## Mmp15, Matrix metalloproteinase-15, Mus musculus

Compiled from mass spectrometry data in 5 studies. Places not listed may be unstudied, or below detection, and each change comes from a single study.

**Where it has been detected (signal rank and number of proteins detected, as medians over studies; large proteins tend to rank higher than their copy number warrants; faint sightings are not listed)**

- spinal cord stem cell cultures: rank 3600 of 7700 (1 study)
- neural stem cells: rank 2600 of 4000 (1 study)

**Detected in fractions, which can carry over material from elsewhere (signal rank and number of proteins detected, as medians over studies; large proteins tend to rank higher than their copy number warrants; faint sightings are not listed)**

- prostate organoids, culture medium: rank 91 of 310 (1 study)

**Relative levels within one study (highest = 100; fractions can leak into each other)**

- fractions of 4T1 cells: blebbisomes 100, 2800 g pellet 65, small extracellular vesicles 50, large extracellular vesicles 39, down to motile vesicles 35

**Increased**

- cultured Kras-driven mouse cancer cells (PMXS vector control line); 24 h starvation vs untreated: 1.5x (n=3)